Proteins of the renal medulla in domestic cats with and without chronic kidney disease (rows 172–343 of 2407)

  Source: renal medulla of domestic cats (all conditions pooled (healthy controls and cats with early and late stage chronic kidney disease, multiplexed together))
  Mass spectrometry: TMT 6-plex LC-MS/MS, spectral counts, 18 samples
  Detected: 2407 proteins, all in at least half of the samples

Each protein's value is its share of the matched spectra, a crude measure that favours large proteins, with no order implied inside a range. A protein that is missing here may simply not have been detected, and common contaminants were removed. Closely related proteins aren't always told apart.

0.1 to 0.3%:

| symbol | accession | protein |
| --- | --- | --- |
| A0ABI7XR57 | A0ABI7XR57 | Ig-like domain-containing protein |
| A0ABI7YC17 | A0ABI7YC17 | 10 kDa heat shock protein, mitochondrial |
| A1BG | A0ABI8APP3 | Ig-like domain-containing protein |
| AASS | A0ABI7W0N0 | Saccharopine dehydrogenase (NAD(+), L-glutamate-forming) |
| ACADSB | A0ABI7X857 | Short/branched chain specific acyl-CoA dehydrogenase, mitochondrial |
| AKR1A1 | A0ABI8A098 | Aldo-keto reductase family 1 member A1 |
| ANK3 | A0ABI7YPN3 | Ankyrin 3 |
| ANPEP | P79171 | Aminopeptidase N |
| ANXA1 | A0ABI7YAP7 | Annexin |
| ASS1 | A0ABI7Y4R5 | argininosuccinate synthase |
| ATP1B1 | A0ABI7W9M3 | Sodium/potassium-transporting ATPase subunit beta |
| ATP6V1A | A0ABI7XGE4 | V-type proton ATPase catalytic subunit A |
| CDH16 | A0ABI7W4K3 | Cadherin domain-containing protein |
| CFB | A0ABI7YSR0 | Complement factor B |
| COPG1 | A0ABI7WWC1 | Coatomer subunit gamma |
| CS | A0ABI7ZYG6 | Citrate synthase |
| DLAT | A0ABI7ZC99 | Acetyltransferase component of pyruvate dehydrogenase complex |
| DLD | A0ABI7X6D9 | Dihydrolipoyl dehydrogenase |
| EIF4A2 | A0ABI7ZCN2 | RNA helicase |
| Etfb | M3VZA6 | Electron transfer flavoprotein subunit beta |
| GOT2 | A0ABI7W0V2 | Aspartate aminotransferase |
| HIBADH | A0ABI7XB76 | 3-hydroxyisobutyrate dehydrogenase |
| HNRNPA2B1 | A0ABI7XMH4 | Heterogeneous nuclear ribonucleoproteins A2/B1 |
| HNRNPK | A0ABI7WK84 | Heterogeneous nuclear ribonucleoprotein K |
| HSP90AB1 | A0ABI7XV76 | Histidine kinase/HSP90-like ATPase domain-containing protein |
| IDH1 | A0ABI7YFB6 | Isocitrate dehydrogenase |
| ITGB1 | P53713 | Integrin beta-1 |
| LACTB2 | A0ABI7W6X0 | Endoribonuclease LACTB2 |
| LDHA | A0ABI7YCM0 | L-lactate dehydrogenase |
| MAOB | A0ABI7VS46 | Amine oxidase |
| MME | A0ABI7WS94 | Neprilysin |
| MVP | A0ABI7ZBV4 | Major vault protein |
| NPEPPS | A0ABI7XWW4 | Aminopeptidase |
| PCCB | A0ABI7ZH36 | Propionyl-CoA carboxylase beta chain, mitochondrial |
| PDCD6IP | A0ABI7WEA7 | BRO1 domain-containing protein |
| PGAM1 | A0ABI7Y6N8 | Phosphoglycerate mutase |
| PLS3 | A0ABI7VY50 | Plastin-3 |
| PRDX1 | A0ABI8A017 | Peroxiredoxin-1 |
| SLC25A13 | A0ABI7WB65 | EF-hand domain-containing protein |
| STIP1 | A0ABI8AM07 | Stress-induced-phosphoprotein 1 |
| TCP1 | A0ABI7Z4U7 | T-complex protein 1 subunit alpha |
| VDAC2 | A0ABI8A0Q6 | Non-selective voltage-gated ion channel VDAC1 |
| VIL1 | A0ABI7YPH3 | Villin-1 |

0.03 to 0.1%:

| gene name | accession | protein name |
| --- | --- | --- |
| A0ABI7W5T3 | A0ABI7W5T3 | Cathepsin D |
| A0ABI7YRC6 | A0ABI7YRC6 | Peroxiredoxin-5 |
| A0ABI7ZPU9 | A0ABI7ZPU9 | NADP-dependent oxidoreductase domain-containing protein |
| ACAA1 | A0ABI7WP29 | acetyl-CoA C-acetyltransferase |
| ACAD8 | A0ABI7XAX1 | Acyl-CoA dehydrogenase family member 8 |
| ACLY | A0ABI8A244 | ATP-citrate synthase |
| ACOX2 | A0ABI7YSE2 | Acyl-coenzyme A oxidase |
| ACTR3 | A0ABI7YX96 | Actin related protein 3 |
| AFM | A0ABI7XFI2 | Albumin domain-containing protein |
| AK2 | A0ABI8AP21 | Adenylate kinase 2, mitochondrial |
| ALDH3A2 | A0ABI7XY13 | Aldehyde dehydrogenase |
| ALDH8A1 | A0ABI7X8L8 | Aldehyde dehydrogenase domain-containing protein |
| AMBP | E1CJT2 | Protein AMBP |
| ANXA3 | A0ABI7Z9A7 | Annexin |
| AP2B1 | A0ABI7YT77 | AP complex subunit beta |
| ATP5F1C | A0ABI7YGW2 | ATP synthase subunit gamma |
| ATP5PB | A0ABI7Z181 | ATP synthase subunit b |
| BCAT2 | A0ABI8AA92 | Branched-chain-amino-acid aminotransferase |
| CALD1 | A0ABI7WYJ1 | Caldesmon 1 |
| CAP1 | A0ABI8AJ08 | Adenylyl cyclase-associated protein |
| CCT4 | A0ABI7VRY6 | T-complex protein 1 subunit delta |
| CCT7 | A0ABI7X8I1 | T-complex protein 1 subunit eta |
| CD1H11orf54 | A0ABI7XIT2 | Chromosome 11 open reading frame 54 |
| CKAP4 | A0ABI7ZVG0 | Cytoskeleton associated protein 4 |
| CLIC4 | A0ABI8AD37 | Chloride intracellular channel protein |
| COBLL1 | A0ABI7ZK83 | Cordon-bleu ubiquitin-like domain-containing protein |
| COL6A2 | A0ABI8AFK9 | VWFA domain-containing protein |
| COPA | A0ABI7WVH3 | Coatomer subunit alpha |
| COPB1 | A0ABI7YNT6 | Coatomer subunit beta |
| COX4I1 | A0ABI7WGZ5 | Cytochrome c oxidase subunit 4 |
| CPNE3 | A0ABI7XRD3 | C2 domain-containing protein |
| CRYZ | A0ABI7XTE9 | Enoyl reductase (ER) domain-containing protein |
| CTNND1 | A0ABI8A0H2 | Catenin delta 1 |
| CUBN | A0ABI7YTC7 | Cubilin |
| CYB5R3 | A0A1W7GKK0 | NADH-cytochrome b5 reductase |
| DBT | A0ABI7YYP4 | Dihydrolipoamide acetyltransferase component of pyruvate dehydrogenase complex |
| DDAH1 | A0ABI7YPM5 | Dimethylargininase |
| DDX1 | A0ABI7X6H9 | ATP-dependent RNA helicase |
| DMGDH | A0ABI7YBQ1 | Dimethylglycine dehydrogenase |
| DNM2 | A0ABI8AL26 | dynamin GTPase |
| DPYS | A0ABI7YJM2 | Amidohydrolase-related domain-containing protein |
| DPYSL3 | A0ABI7Z0G8 | Amidohydrolase-related domain-containing protein |
| EHD2 | A0ABI8ACV1 | EH domain containing 2 |
| EHD4 | A0ABI7XMM9 | EH domain containing 4 |
| EHHADH | A0ABI8A615 | Peroxisomal bifunctional enzyme |
| EIF3A | A0ABI7WQT7 | Eukaryotic translation initiation factor 3 subunit A |
| EPRS1 | A0ABI7W2Q3 | Glutamate--tRNA ligase |
| ETFDH | U5Q9M7 | Electron transfer flavoprotein-ubiquinone oxidoreductase |
| F2 | A0ABI7XSQ2 | Prothrombin |
| FAAH | A0ABI8A8D0 | fatty acid amide hydrolase |
| FKBP4 | A0ABI7Z705 | peptidylprolyl isomerase |
| FSCN1 | A0ABI7WIB7 | Fascin |
| GANAB | A0ABI8ARR4 | Glucosidase II alpha subunit |
| GART | A0ABI7YY15 | Trifunctional purine biosynthetic protein adenosine-3 |
| GATM | A0ABI8A4C5 | Glycine amidinotransferase |
| GBA3 | A0ABI7ZGT9 | Glucosylceramidase beta 3 (gene/pseudogene) |
| GBE1 | Q6T308 | 1,4-alpha-glucan-branching enzyme |
| GCDH | A0ABI8ARR6 | Glutaryl-CoA dehydrogenase, mitochondrial |
| GGT1 | A0ABI7Z0N0 | Glutathione hydrolase |
| GNAI2 | A0ABI8ARD0 | Guanine nucleotide-binding protein G(i) subunit alpha-2 |
| GSTK1 | A0ABI7Y9V5 | DSBA-like thioredoxin domain-containing protein |
| H1-3 | A0ABI7Y5R8 | H15 domain-containing protein |
| H2BC4 | A0ABI7Y7W4 | Histone H2B |
| HAAO | A0ABI7XLV2 | 3-hydroxyanthranilate 3,4-dioxygenase |
| HIBCH | A0ABI7ZCK7 | 3-hydroxyisobutyryl-CoA hydrolase |
| HNRNPL | A0ABI8AAC1 | RRM domain-containing protein |
| HNRNPM | A0ABI7ZIK1 | RRM domain-containing protein |
| HNRNPR | A0ABI8A0B9 | RRM domain-containing protein |
| HPD | A0ABI7Z1G3 | 4-hydroxyphenylpyruvate dioxygenase |
| ITIH1 | A0ABI8AD18 | Inter-alpha-trypsin inhibitor heavy chain H1 |
| KHSRP | A0ABI8ASL3 | K Homology domain-containing protein |
| KNG1 | A0ABI7ZEX4 | Cystatin kininogen-type domain-containing protein |
| KPNB1 | A0ABI7XTL7 | Importin N-terminal domain-containing protein |
| KTN1 | A0ABI7YLP5 | Ribosome receptor lysine/proline rich domain-containing protein |
| LMNB1 | A0ABI7YMP2 | Lamin B1 |
| LONP1 | A0ABI7ZML1 | Lon protease homolog, mitochondrial |
| LPP | A0ABI8AAJ6 | LIM zinc-binding domain-containing protein |
| LTF | A0ABI7ZHK1 | Lactotransferrin |
| MAP4 | A0ABI8AQJ9 | Microtubule-associated protein |
| ME3 | A0ABI7YKI8 | Malic enzyme |
| MMUT | A0ABI7YG47 | Methylmalonyl-CoA mutase, mitochondrial |
| MYL6B | A0ABI7ZUQ2 | Myosin light polypeptide 6 |
| MYLK | A0ABI7XV90 | Myosin light chain kinase, smooth muscle |
| MYO1C | A0ABI8ALD7 | Myosin IC |
| MYO6 | A0ABI7XDY8 | Unconventional myosin-VI |
| NADK | A0ABI7YMC4 | 2,4-dienoyl-CoA reductase 1 |
| NDUFA10 | A0ABI7X5N5 | NADH dehydrogenase [ubiquinone] 1 alpha subcomplex subunit 10, mitochondrial |
| NME2 | A0ABI7Y4P9 | Nucleoside diphosphate kinase |
| OPA1 | A0ABI7ZJL2 | Dynamin-like GTPase OPA1, mitochondrial |
| PAPSS2 | A0ABI7WD07 | 3'-phosphoadenosine 5'-phosphosulfate synthase 2 |
| PBLD | A0ABI7ZBV2 | Phenazine biosynthesis like protein domain containing |
| PDHA1 | A0ABI7VXN4 | Pyruvate dehydrogenase E1 component subunit alpha |
| PDHB | A0ABI7YSZ8 | Pyruvate dehydrogenase E1 component subunit beta |
| PDIA4 | A0ABI8A4T8 | Protein disulfide-isomerase |
| PDIA6 | A0ABI7X3W3 | Protein disulfide-isomerase A6 |
| PEBP1 | A0ABI7Z938 | Phosphatidylethanolamine-binding protein 1 |
| PECAM1 | A0ABI7ZV61 | Platelet endothelial cell adhesion molecule |
| PFKL | A0ABI7XWV2 | ATP-dependent 6-phosphofructokinase |
| PFN1 | A0ABI7ZTY4 | Profilin |
| PGD | A0ABI8A0Y7 | 6-phosphogluconate dehydrogenase, decarboxylating |
| PGM1 | A0ABI7ZMF7 | V-type proton ATPase subunit B, brain isoform |
| PHB | A8WA76 | Prohibitin |
| PLVAP | A0ABI8A7S7 | Plasmalemma vesicle associated protein |
| PPL | A0ABI7WEE3 | Periplakin |
| PPP2R1A | A0ABI8AHM3 | Protein phosphatase 2 scaffold subunit Aalpha |
| PRKAR2A | A0ABI8AAM4 | cAMP-dependent protein kinase type II-alpha regulatory subunit |
| RDX | A0ABI7XKC6 | FERM domain-containing protein |
| RNH1 | A0ABI7W5Q9 | Ribonuclease inhibitor |
| RPN2 | A0ABI8AH34 | Dolichyl-diphosphooligosaccharide--protein glycosyltransferase subunit 2 |
| RPS3 | A0ABI7ZXA7 | Small ribosomal subunit protein uS3 |
| RRBP1 | A0ABI7VW53 | Ribosome receptor lysine/proline rich domain-containing protein |
| SELENBP1 | A0ABI7Z859 | Methanethiol oxidase |
| SEPTIN2 | A0ABI7XG04 | Septin |
| SLC12A1 | A0ABI7XXG8 | Solute carrier family 12 member 1 |
| SND1 | A0ABI7WSD9 | Staphylococcal nuclease domain-containing protein |
| SORD | A0ABI8A7R5 | Sorbitol dehydrogenase |
| SPR | A0ABI7XKL8 | Sepiapterin reductase |
| TALDO1 | A0ABI7W701 | Transaldolase |
| TKFC | A0ABI8AB51 | Triokinase/FMN cyclase |
| TMEM91 | A0ABI7XAC1 | 2-oxoisovalerate dehydrogenase subunit alpha |
| TPM2 | A0ABI7X2U1 | Tropomyosin 2 |
| TPM3 | A0ABI7ZJ59 | Tropomyosin 3 |
| TTC38 | A0ABI8A2Z4 | Tetratricopeptide repeat protein 38 |
| TUFM | A0ABI7Z494 | Elongation factor Tu |
| UGP2 | A0ABI7VS35 | UTP--glucose-1-phosphate uridylyltransferase |
| UPB1 | A0ABI8A9B9 | CN hydrolase domain-containing protein |
| VWA8 | A0ABI7Y807 | VWFA domain-containing protein |
| YWHAB | A0ABI7VTP6 | 14-3-3 protein theta |
| YWHAE | A0ABI8AMS9 | 14-3-3 domain-containing protein |